PASD1 (Circadian clock protein PASD1) in Homo sapiens [Q8IV76]

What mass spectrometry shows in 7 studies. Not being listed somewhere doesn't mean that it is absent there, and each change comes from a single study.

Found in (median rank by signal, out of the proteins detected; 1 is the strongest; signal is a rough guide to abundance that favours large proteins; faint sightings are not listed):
SW480 cells | no. 5100 of 8500 (3 studies, 3700 to 6100)
HT-1080 cells | no. 5400 of 8500 (2 studies, 5100 to 5700)

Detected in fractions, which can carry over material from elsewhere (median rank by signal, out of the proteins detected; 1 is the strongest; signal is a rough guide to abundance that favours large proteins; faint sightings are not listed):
T47D cells, mitochondria | no. 450 of 2100 (1 study)
MDA-MB-231 cells, mitochondria | no. 500 of 2100 (1 study)
MCF-12F cells, mitochondria | no. 590 of 2100 (1 study)

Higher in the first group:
elesclomol with CuCl2 vs vehicle (DMSO) — human HT-1080 fibrosarcoma cells — 2.1× (n=3)
etoposide-resistant WERI-ETOR vs parental WERI-RB1 — human WERI-RB1 retinoblastoma cells — quantified only in WERI-ETOR (n=5)